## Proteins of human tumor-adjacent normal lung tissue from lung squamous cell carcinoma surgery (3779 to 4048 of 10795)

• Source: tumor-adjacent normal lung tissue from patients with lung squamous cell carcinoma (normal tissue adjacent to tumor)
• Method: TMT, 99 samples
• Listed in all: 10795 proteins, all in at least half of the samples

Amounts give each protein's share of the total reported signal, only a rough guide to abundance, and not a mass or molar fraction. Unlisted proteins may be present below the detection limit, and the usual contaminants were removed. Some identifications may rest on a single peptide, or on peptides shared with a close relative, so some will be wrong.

| gene | accession | protein name | amount (ppm) | found in |
| --- | --- | --- | --- | --- |
| GRK3 | P35626 | G protein-coupled receptor kinase 3 | 35 | 99/99 |
| SYPL1 | Q16563 | Synaptophysin-like protein 1 | 35 | 99/99 |
| PELO | Q9BRX2 | Protein pelota homolog | 35 | 99/99 |
| COMMD10 | Q9Y6G5 | COMM domain-containing protein 10 | 35 | 99/99 |
| CARD16 | Q5EG05 | Caspase recruitment domain-containing protein 16 | 35 | 99/99 |
| TRAPPC9 | Q96Q05 | Trafficking protein particle complex subunit 9 | 35 | 99/99 |
| GEMIN5 | Q8TEQ6 | Gem-associated protein 5 | 35 | 99/99 |
| RIMOC1 | A6NDU8 | RAB7A-interacting MON1-CCZ1 complex subunit 1 | 34 | 99/99 |
| ARL6IP4 | Q66PJ3 | ADP-ribosylation factor-like protein 6-interacting protein 4 | 34 | 99/99 |
| TONSL | Q96HA7 | Tonsoku-like protein | 34 | 99/99 |
| RETSAT | Q6NUM9 | All-trans-retinol 13,14-reductase | 34 | 99/99 |
| DHCR24 | Q15392 | Delta(24)-sterol reductase | 34 | 99/99 |
| IPO4 | Q8TEX9 | Importin-4 | 34 | 99/99 |
| CCDC127 | Q96BQ5 | Coiled-coil domain-containing protein 127 | 34 | 99/99 |
| GIMAP7 | Q8NHV1 | GTPase IMAP family member 7 | 34 | 99/99 |
| INPP5K | Q9BT40 | Inositol polyphosphate 5-phosphatase K | 34 | 99/99 |
| POLR2I | P36954 | DNA-directed RNA polymerase II subunit RPB9 | 34 | 99/99 |
| CDKN2C | P42773 | Cyclin-dependent kinase 4 inhibitor C | 34 | 99/99 |
| IFT27 | Q9BW83 | Intraflagellar transport protein 27 homolog | 34 | 99/99 |
| CSPG4 | Q6UVK1 | Chondroitin sulfate proteoglycan 4 | 34 | 99/99 |
| ENSG00000173531 | ENSG00000173531 |  | 34 | 99/99 |
| VRK1 | Q99986 | Serine/threonine-protein kinase VRK1 | 34 | 99/99 |
| KIF2A | O00139 | Kinesin-like protein KIF2A | 34 | 99/99 |
| AGO3 | Q9H9G7 | Protein argonaute-3 | 34 | 99/99 |
| MSH6 | P52701 | DNA mismatch repair protein Msh6 | 34 | 99/99 |
| TUBGCP2 | Q9BSJ2 | Gamma-tubulin complex component 2 | 34 | 99/99 |
| CDK9 | P50750 | Cyclin-dependent kinase 9 | 34 | 99/99 |
| KIF11 | P52732 | Kinesin-like protein KIF11 | 34 | 99/99 |
| NADSYN1 | Q6IA69 | Glutamine-dependent NAD(+) synthetase | 34 | 99/99 |
| KYAT3 | Q6YP21 | Kynurenine--oxoglutarate transaminase 3 | 34 | 99/99 |
| LARP4B | Q92615 | La-related protein 4B | 34 | 99/99 |
| HLTF | Q14527 | Helicase-like transcription factor | 34 | 99/99 |
| INPP4B | O15327 | Inositol polyphosphate 4-phosphatase type II | 34 | 99/99 |
| DDX60 | Q8IY21 | Probable ATP-dependent RNA helicase DDX60 | 34 | 99/99 |
| UBQLN2 | Q9UHD9 | Ubiquilin-2 | 34 | 99/99 |
| ENSG00000179344 | ENSG00000179344 |  | 34 | 99/99 |
| XPO5 | Q9HAV4 | Exportin-5 | 34 | 99/99 |
| SPRYD4 | Q8WW59 | SPRY domain-containing protein 4 | 34 | 99/99 |
| SMARCA2 | P51531 | SWI/SNF-related matrix-associated actin-dependent regulator of chromatin subfamily A member 2 | 34 | 99/99 |
| PADI2 | Q9Y2J8 | Protein-arginine deiminase type-2 | 34 | 99/99 |
| GGA2 | Q9UJY4 | ADP-ribosylation factor-binding protein GGA2 | 34 | 99/99 |
| WDR43 | Q15061 | WD repeat-containing protein 43 | 34 | 99/99 |
| LANCL2 | Q9NS86 | LanC-like protein 2 | 34 | 99/99 |
| ATG5 | Q9H1Y0 | Autophagy protein 5 | 34 | 99/99 |
| CD82 | P27701 | CD82 antigen | 34 | 99/99 |
| CWF19L1 | Q69YN2 | CWF19-like protein 1 | 34 | 99/99 |
| LIG3 | P49916 | DNA ligase 3 | 34 | 99/99 |
| SMDT1 | Q9H4I9 | Essential MCU regulator, mitochondrial | 34 | 94/99 |
| PQBP1 | O60828 | Polyglutamine-binding protein 1 | 34 | 99/99 |
| ITGA5 | P08648 | Integrin alpha-5 | 34 | 99/99 |
| TMED8 | Q6PL24 | Protein TMED8 | 34 | 99/99 |
| ZNF148 | Q9UQR1 | Zinc finger protein 148 | 34 | 99/99 |
| CRTC3 | Q6UUV7 | CREB-regulated transcription coactivator 3 | 34 | 99/99 |
| TBCEL | Q5QJ74 | Tubulin-specific chaperone cofactor E-like protein | 34 | 99/99 |
| NFIX | Q14938 | Nuclear factor 1 X-type | 34 | 99/99 |
| IKBKB | O14920 | Inhibitor of nuclear factor kappa-B kinase subunit beta | 34 | 99/99 |
| EIPR1 | Q53HC9 | EARP and GARP complex-interacting protein 1 | 34 | 99/99 |
| IL1RAP | Q9NPH3 | Interleukin-1 receptor accessory protein | 34 | 99/99 |
| TUBB1 | Q9H4B7 | Tubulin beta-1 chain | 34 | 99/99 |
| STK25 | O00506 | Serine/threonine-protein kinase 25 | 34 | 99/99 |
| THOC6 | Q86W42 | THO complex subunit 6 | 34 | 99/99 |
| GRWD1 | Q9BQ67 | Glutamate-rich WD repeat-containing protein 1 | 34 | 99/99 |
| SBF2 | Q86WG5 | Myotubularin-related protein 13 | 34 | 99/99 |
| SMARCB1 | Q12824 | SWI/SNF-related matrix-associated actin-dependent regulator of chromatin subfamily B member 1 | 34 | 99/99 |
| SNX8 | Q9Y5X2 | Sorting nexin-8 | 34 | 99/99 |
| DDO | Q99489 | D-aspartate oxidase | 34 | 99/99 |
| PDPR | Q8NCN5 | Pyruvate dehydrogenase phosphatase regulatory subunit, mitochondrial | 34 | 99/99 |
| RBM15 | Q96T37 | RNA-binding protein 15 | 34 | 99/99 |
| EXOSC4 | Q9NPD3 | Exosome complex component RRP41 | 34 | 99/99 |
| CHDH | Q8NE62 | Choline dehydrogenase, mitochondrial | 34 | 99/99 |
| SKAP2 | O75563 | Src kinase-associated phosphoprotein 2 | 34 | 99/99 |
| DNAJC2 | Q99543 | DnaJ homolog subfamily C member 2 | 34 | 99/99 |
| FIBP | O43427 | Acidic fibroblast growth factor intracellular-binding protein | 34 | 99/99 |
| POLR2D | O15514 | DNA-directed RNA polymerase II subunit RPB4 | 34 | 99/99 |
| ODR4 | Q5SWX8 | Protein odr-4 homolog | 33 | 99/99 |
| SNX15 | Q9NRS6 | Sorting nexin-15 | 33 | 99/99 |
| RNF14 | Q9UBS8 | E3 ubiquitin-protein ligase RNF14 | 33 | 99/99 |
| CASP6 | P55212 | Caspase-6 | 33 | 99/99 |
| ELOA | Q14241 | Elongin-A | 33 | 99/99 |
| GPATCH8 | Q9UKJ3 | G patch domain-containing protein 8 | 33 | 99/99 |
| NOP10 | Q9NPE3 | H/ACA ribonucleoprotein complex subunit 3 | 33 | 99/99 |
| TPD52L1 | Q16890 | Tumor protein D53 | 33 | 99/99 |
| HDDC2 | Q7Z4H3 | 5'-deoxynucleotidase HDDC2 | 33 | 99/99 |
| FCSK | Q8N0W3 | L-fucose kinase | 33 | 99/99 |
| NAA35 | Q5VZE5 | N-alpha-acetyltransferase 35, NatC auxiliary subunit | 33 | 99/99 |
| NOL10 | Q9BSC4 | Nucleolar protein 10 | 33 | 99/99 |
| PARP12 | Q9H0J9 | Protein mono-ADP-ribosyltransferase PARP12 | 33 | 99/99 |
| CHAMP1 | Q96JM3 | Chromosome alignment-maintaining phosphoprotein 1 | 33 | 99/99 |
| ANKRD54 | Q6NXT1 | Ankyrin repeat domain-containing protein 54 | 33 | 99/99 |
| MOB2 | Q70IA6 | MOB kinase activator 2 | 33 | 99/99 |
| GABARAPL2 | P60520 | Gamma-aminobutyric acid receptor-associated protein-like 2 | 33 | 99/99 |
| GPN1 | Q9HCN4 | GPN-loop GTPase 1 | 33 | 99/99 |
| FAM162A | Q96A26 | Protein FAM162A | 33 | 99/99 |
| CYP51A1 | Q16850 | Lanosterol 14-alpha demethylase | 33 | 99/99 |
| UBFD1 | O14562 | Ubiquitin domain-containing protein UBFD1 | 33 | 99/99 |
| HARS2 | P49590 | Histidine--tRNA ligase, mitochondrial | 33 | 99/99 |
| SELENOH | Q8IZQ5 | Selenoprotein H | 33 | 99/99 |
| ABRAXAS2 | Q15018 | BRISC complex subunit Abraxas 2 | 33 | 99/99 |
| CLUH | O75153 | Clustered mitochondria protein homolog | 33 | 99/99 |
| TMEM41B | Q5BJD5 | Transmembrane protein 41B | 33 | 99/99 |
| RELCH | Q9P260 | RAB11-binding protein RELCH | 33 | 99/99 |
| IGHV1-2 | P23083 | Immunoglobulin heavy variable 1-2 | 33 | 99/99 |
| NUP37 | Q8NFH4 | Nucleoporin Nup37 | 33 | 99/99 |
| PTPN18 | Q99952 | Tyrosine-protein phosphatase non-receptor type 18 | 33 | 99/99 |
| TRIM26 | Q12899 | Tripartite motif-containing protein 26 | 33 | 99/99 |
| APAF1 | O14727 | Apoptotic protease-activating factor 1 | 33 | 99/99 |
| MTX1 | Q13505 | Metaxin-1 | 33 | 99/99 |
| SEPTIN1 | Q8WYJ6 | Septin-1 | 33 | 99/99 |
| EHMT1 | Q9H9B1 | Histone-lysine N-methyltransferase EHMT1 | 33 | 99/99 |
| TXNIP | Q9H3M7 | Thioredoxin-interacting protein | 33 | 99/99 |
| ESAM | Q96AP7 | Endothelial cell-selective adhesion molecule | 33 | 99/99 |
| APOF | Q13790 | Apolipoprotein F | 33 | 99/99 |
| DOK1 | Q99704 | Docking protein 1 | 33 | 99/99 |
| ZCCHC8 | Q6NZY4 | Zinc finger CCHC domain-containing protein 8 | 33 | 99/99 |
| GATAD2B | Q8WXI9 | Transcriptional repressor p66-beta | 33 | 99/99 |
| INPP4A | Q96PE3 | Inositol polyphosphate-4-phosphatase type I A | 33 | 99/99 |
| PPP4C | P60510 | Serine/threonine-protein phosphatase 4 catalytic subunit | 33 | 99/99 |
| GUCY1A1 | Q02108 | Guanylate cyclase soluble subunit alpha-1 | 33 | 99/99 |
| FAM110D | Q8TAY7 | Protein FAM110D | 33 | 99/99 |
| INTS7 | Q9NVH2 | Integrator complex subunit 7 | 33 | 99/99 |
| PARVB | Q9HBI1 | Beta-parvin | 33 | 99/99 |
| ALOX15B | O15296 | Polyunsaturated fatty acid lipoxygenase ALOX15B | 33 | 99/99 |
| TBC1D13 | Q9NVG8 | TBC1 domain family member 13 | 33 | 99/99 |
| ITGB6 | P18564 | Integrin beta-6 | 33 | 99/99 |
| ARL6IP6 | Q8N6S5 | ADP-ribosylation factor-like protein 6-interacting protein 6 | 33 | 99/99 |
| PHLDB2 | Q86SQ0 | Pleckstrin homology-like domain family B member 2 | 33 | 99/99 |
| RUSF1 | Q96GQ5 | RUS family member 1 | 33 | 99/99 |
| NAIP | Q13075 | Baculoviral IAP repeat-containing protein 1 | 33 | 99/99 |
| CRISP3 | P54108 | Cysteine-rich secretory protein 3 | 33 | 99/99 |
| USP8 | P40818 | Ubiquitin carboxyl-terminal hydrolase 8 | 33 | 99/99 |
| WRNIP1 | Q96S55 | ATPase WRNIP1 | 33 | 99/99 |
| MYD88 | Q99836 | Myeloid differentiation primary response protein MyD88 | 32 | 99/99 |
| THSD4 | Q6ZMP0 | Thrombospondin type-1 domain-containing protein 4 | 32 | 99/99 |
| IMPDH1 | P20839 | Inosine-5'-monophosphate dehydrogenase 1 | 32 | 99/99 |
| COG6 | Q9Y2V7 | Conserved oligomeric Golgi complex subunit 6 | 32 | 99/99 |
| CDC42EP4 | Q9H3Q1 | Cdc42 effector protein 4 | 32 | 99/99 |
| PRCC | Q92733 | Proline-rich protein PRCC | 32 | 99/99 |
| PUM1 | Q14671 | Pumilio homolog 1 | 32 | 99/99 |
| COX19 | Q49B96 | Cytochrome c oxidase assembly protein COX19 | 32 | 99/99 |
| XRN1 | Q8IZH2 | 5'-3' exoribonuclease 1 | 32 | 99/99 |
| RAB27B | O00194 | Ras-related protein Rab-27B | 32 | 99/99 |
| RPP30 | P78346 | Ribonuclease P protein subunit p30 | 32 | 99/99 |
| VPS37A | Q8NEZ2 | Vacuolar protein sorting-associated protein 37A | 32 | 99/99 |
| ACAD8 | Q9UKU7 | Isobutyryl-CoA dehydrogenase, mitochondrial | 32 | 99/99 |
| PLEKHF2 | Q9H8W4 | Pleckstrin homology domain-containing family F member 2 | 32 | 99/99 |
| SLC12A7 | Q9Y666 | Solute carrier family 12 member 7 | 32 | 99/99 |
| AKAP8L | Q9ULX6 | A-kinase anchor protein 8-like | 32 | 99/99 |
| DENND10 | Q8TCE6 | DENN domain-containing protein 10 | 32 | 99/99 |
| FKBP11 | Q9NYL4 | Peptidyl-prolyl cis-trans isomerase FKBP11 | 32 | 99/99 |
| ALG13 | Q9NP73 | UDP-N-acetylglucosamine transferase subunit ALG13 | 32 | 99/99 |
| PEX14 | O75381 | Peroxisomal membrane protein PEX14 | 32 | 99/99 |
| NENF | Q9UMX5 | Neudesin | 32 | 99/99 |
| SMIM15 | Q7Z3B0 | Small integral membrane protein 15 | 32 | 67/99 |
| TUBA8 | Q9NY65 | Tubulin alpha-8 chain | 32 | 99/99 |
| OSBPL9 | Q96SU4 | Oxysterol-binding protein-related protein 9 | 32 | 99/99 |
| CLIP2 | Q9UDT6 | CAP-Gly domain-containing linker protein 2 | 32 | 99/99 |
| SPN | P16150 | Leukosialin | 32 | 99/99 |
| L3HYPDH | Q96EM0 | Trans-3-hydroxy-L-proline dehydratase | 32 | 99/99 |
| HOMER3 | Q9NSC5 | Homer protein homolog 3 | 32 | 99/99 |
| UQCR10 | Q9UDW1 | Cytochrome b-c1 complex subunit 9 | 32 | 99/99 |
| TMX2 | Q9Y320 | Thioredoxin-related transmembrane protein 2 | 32 | 99/99 |
| CAB39L | Q9H9S4 | Calcium-binding protein 39-like | 32 | 99/99 |
| SMC5 | Q8IY18 | Structural maintenance of chromosomes protein 5 | 32 | 99/99 |
| CPNE2 | Q96FN4 | Copine-2 | 32 | 99/99 |
| ZFYVE16 | Q7Z3T8 | Zinc finger FYVE domain-containing protein 16 | 32 | 99/99 |
| MPV17 | P39210 | Mitochondrial inner membrane protein Mpv17 | 32 | 99/99 |
| WFDC2 | Q14508 | WAP four-disulfide core domain protein 2 | 32 | 99/99 |
| ABHD12 | Q8N2K0 | Lysophosphatidylserine lipase ABHD12 | 32 | 99/99 |
| XPOT | O43592 | Exportin-T | 32 | 99/99 |
| GPC4 | O75487 | Glypican-4 | 32 | 99/99 |
| MATN2 | O00339 | Matrilin-2 | 32 | 99/99 |
| FGD5 | Q6ZNL6 | FYVE, RhoGEF and PH domain-containing protein 5 | 32 | 99/99 |
| SCO1 | O75880 | Protein SCO1 homolog, mitochondrial | 32 | 99/99 |
| LECT2 | O14960 | Leukocyte cell-derived chemotaxin-2 | 32 | 99/99 |
| PLIN2 | Q99541 | Perilipin-2 | 32 | 99/99 |
| MTX3 | Q5HYI7 | Metaxin-3 | 32 | 99/99 |
| CDC42EP1 | Q00587 | Cdc42 effector protein 1 | 32 | 99/99 |
| PC | P11498 | Pyruvate carboxylase, mitochondrial | 32 | 99/99 |
| FCHSD2 | O94868 | F-BAR and double SH3 domains protein 2 | 32 | 99/99 |
| HPS5 | Q9UPZ3 | BLOC-2 complex member HPS5 | 32 | 99/99 |
| CCDC137 | Q6PK04 | Coiled-coil domain-containing protein 137 | 32 | 95/99 |
| MCU | Q8NE86 | Calcium uniporter protein, mitochondrial | 32 | 99/99 |
| MSRB3 | Q8IXL7 | Methionine-R-sulfoxide reductase B3 | 32 | 99/99 |
| IRAK4 | Q9NWZ3 | Interleukin-1 receptor-associated kinase 4 | 32 | 99/99 |
| STBD1 | O95210 | Starch-binding domain-containing protein 1 | 32 | 99/99 |
| CRTAC1 | Q9NQ79 | Cartilage acidic protein 1 | 32 | 99/99 |
| SMYD5 | Q6GMV2 | Protein-lysine N-trimethyltransferase SMYD5 | 32 | 99/99 |
| ZC2HC1A | Q96GY0 | Zinc finger C2HC domain-containing protein 1A | 32 | 99/99 |
| SREK1 | Q8WXA9 | Splicing regulatory glutamine/lysine-rich protein 1 | 32 | 99/99 |
| TSC22D1 | Q15714 | TSC22 domain family protein 1 | 32 | 99/99 |
| HDHD3 | Q9BSH5 | Haloacid dehalogenase-like hydrolase domain-containing protein 3 | 32 | 99/99 |
| SERPINB8 | P50452 | Serpin B8 | 32 | 99/99 |
| TSPAN13 | O95857 | Tetraspanin-13 | 32 | 99/99 |
| SPATA18 | Q8TC71 | Mitochondria-eating protein | 32 | 99/99 |
| LIMD2 | Q9BT23 | LIM domain-containing protein 2 | 32 | 99/99 |
| LUC7L | Q9NQ29 | Putative RNA-binding protein Luc7-like 1 | 32 | 99/99 |
| BAIAP2L1 | Q9UHR4 | BAR/IMD domain-containing adapter protein 2-like 1 | 32 | 99/99 |
| RBCK1 | Q9BYM8 | RanBP-type and C3HC4-type zinc finger-containing protein 1 | 32 | 99/99 |
| DIDO1 | Q9BTC0 | Death-inducer obliterator 1 | 32 | 99/99 |
| NOL6 | Q9H6R4 | Nucleolar protein 6 | 32 | 99/99 |
| AFAP1L1 | Q8TED9 | Actin filament-associated protein 1-like 1 | 32 | 99/99 |
| ZER1 | Q7Z7L7 | Protein zer-1 homolog | 32 | 99/99 |
| OTULINL | Q9NUU6 | Inactive ubiquitin thioesterase OTULINL | 32 | 99/99 |
| PPAT | Q06203 | Amidophosphoribosyltransferase | 32 | 99/99 |
| PPIL4 | Q8WUA2 | Peptidyl-prolyl cis-trans isomerase-like 4 | 32 | 99/99 |
| GPLD1 | P80108 | Phosphatidylinositol-glycan-specific phospholipase D | 31 | 99/99 |
| IGHV2-26 | A0A0B4J1V2 | Immunoglobulin heavy variable 2-26 | 31 | 99/99 |
| ZPR1 | O75312 | Zinc finger protein ZPR1 | 31 | 99/99 |
| VPS8 | Q8N3P4 | Vacuolar protein sorting-associated protein 8 homolog | 31 | 99/99 |
| GNAI1 | P63096 | Guanine nucleotide-binding protein G(i) subunit alpha-1 | 31 | 99/99 |
| DNAJC19 | Q96DA6 | Mitochondrial import inner membrane translocase subunit TIM14 | 31 | 99/99 |
| RASSF2 | P50749 | Ras association domain-containing protein 2 | 31 | 99/99 |
| PLCB1 | Q9NQ66 | 1-phosphatidylinositol 4,5-bisphosphate phosphodiesterase beta-1 | 31 | 99/99 |
| MSI2 | Q96DH6 | RNA-binding protein Musashi homolog 2 | 31 | 99/99 |
| SLC35F6 | Q8N357 | Solute carrier family 35 member F6 | 31 | 99/99 |
| GTF2A1 | P52655 | Transcription initiation factor IIA subunit 1 | 31 | 99/99 |
| P4HA2 | O15460 | Prolyl 4-hydroxylase subunit alpha-2 | 31 | 99/99 |
| TOE1 | Q96GM8 | Target of EGR1 protein 1 | 31 | 99/99 |
| SRC | P12931 | Proto-oncogene tyrosine-protein kinase Src | 31 | 99/99 |
| CTCF | P49711 | Transcriptional repressor CTCF | 31 | 99/99 |
| SHC1 | P29353 | SHC-transforming protein 1 | 31 | 99/99 |
| IGLV6-57 | P01721 | Immunoglobulin lambda variable 6-57 | 31 | 99/99 |
| UTP18 | Q9Y5J1 | U3 small nucleolar RNA-associated protein 18 homolog | 31 | 99/99 |
| PCIF1 | Q9H4Z3 | mRNA (2'-O-methyladenosine-N(6)-)-methyltransferase | 31 | 99/99 |
| GRAP2 | O75791 | GRB2-related adapter protein 2 | 31 | 99/99 |
| GAB1 | Q13480 | GRB2-associated-binding protein 1 | 31 | 99/99 |
| HLA-F | P30511 | HLA class I histocompatibility antigen, alpha chain F | 31 | 99/99 |
| CHIT1 | Q13231 | Chitotriosidase-1 | 31 | 99/99 |
| SLC35A4 | Q96G79 | Probable UDP-sugar transporter protein SLC35A4 | 31 | 99/99 |
| PDZD11 | Q5EBL8 | PDZ domain-containing protein 11 | 31 | 99/99 |
| MTMR6 | Q9Y217 | Phosphatidylinositol-3,5-bisphosphate 3-phosphatase MTMR6 | 31 | 99/99 |
| ANAPC7 | Q9UJX3 | Anaphase-promoting complex subunit 7 | 31 | 99/99 |
| PALS1 | Q8N3R9 | Protein PALS1 | 31 | 99/99 |
| FAM50A | Q14320 | Protein FAM50A | 31 | 99/99 |
| NDUFB11 | Q9NX14 | NADH dehydrogenase [ubiquinone] 1 beta subcomplex subunit 11, mitochondrial | 31 | 99/99 |
| RALGAPB | Q86X10 | Ral GTPase-activating protein subunit beta | 31 | 99/99 |
| MCF2L | O15068 | Guanine nucleotide exchange factor DBS | 31 | 99/99 |
| CFHR5 | Q9BXR6 | Complement factor H-related protein 5 | 31 | 99/99 |
| FNDC3A | Q9Y2H6 | Fibronectin type-III domain-containing protein 3A | 31 | 99/99 |
| EXT2 | Q93063 | Exostosin-2 | 31 | 99/99 |
| GSDME | O60443 | Gasdermin-E | 31 | 99/99 |
| LSM1 | O15116 | U6 snRNA-associated Sm-like protein LSm1 | 31 | 99/99 |
| SP1 | P08047 | Transcription factor Sp1 | 31 | 99/99 |
| MLPH | Q9BV36 | Melanophilin | 31 | 99/99 |
| BIRC6 | Q9NR09 | Dual E2 ubiquitin-conjugating enzyme/E3 ubiquitin-protein ligase BIRC6 | 31 | 99/99 |
| COG2 | Q14746 | Conserved oligomeric Golgi complex subunit 2 | 31 | 99/99 |
| THOC7 | Q6I9Y2 | THO complex subunit 7 | 31 | 99/99 |
| NUBP2 | Q9Y5Y2 | Cytosolic Fe-S cluster assembly factor NUBP2 | 31 | 99/99 |
| PDXP | Q96GD0 | Chronophin | 31 | 99/99 |
| SRF | P11831 | Serum response factor | 31 | 99/99 |
| VKORC1 | Q9BQB6 | Vitamin K epoxide reductase complex subunit 1 | 31 | 99/99 |
| SERINC1 | Q9NRX5 | Serine incorporator 1 | 31 | 99/99 |
| ITCH | Q96J02 | E3 ubiquitin-protein ligase Itchy homolog | 31 | 99/99 |
| COG3 | Q96JB2 | Conserved oligomeric Golgi complex subunit 3 | 31 | 99/99 |
| MDK | P21741 | Midkine | 31 | 99/99 |
| LUC7L2 | Q9Y383 | Putative RNA-binding protein Luc7-like 2 | 31 | 99/99 |
| BTK | Q06187 | Tyrosine-protein kinase BTK | 31 | 99/99 |
| NUDT16 | Q96DE0 | U8 snoRNA-decapping enzyme | 31 | 99/99 |
| PTPRJ | Q12913 | Receptor-type tyrosine-protein phosphatase eta | 31 | 99/99 |
| CALCRL | Q16602 | Calcitonin gene-related peptide type 1 receptor | 31 | 99/99 |
| KHDRBS3 | O75525 | KH domain-containing, RNA-binding, signal transduction-associated protein 3 | 31 | 99/99 |
| VSNL1 | P62760 | Visinin-like protein 1 | 31 | 99/99 |
| CHCHD6 | Q9BRQ6 | MICOS complex subunit MIC25 | 31 | 99/99 |
| YTHDC2 | Q9H6S0 | 3'-5' RNA helicase YTHDC2 | 31 | 99/99 |
| FNDC1 | Q4ZHG4 | Fibronectin type III domain-containing protein 1 | 31 | 99/99 |
| SLC44A1 | Q8WWI5 | Choline transporter-like protein 1 | 31 | 99/99 |
| COG7 | P83436 | Conserved oligomeric Golgi complex subunit 7 | 31 | 99/99 |
| MPHOSPH8 | Q99549 | M-phase phosphoprotein 8 | 31 | 99/99 |
| XPO4 | Q9C0E2 | Exportin-4 | 31 | 99/99 |
| PCNT | O95613 | Pericentrin | 31 | 99/99 |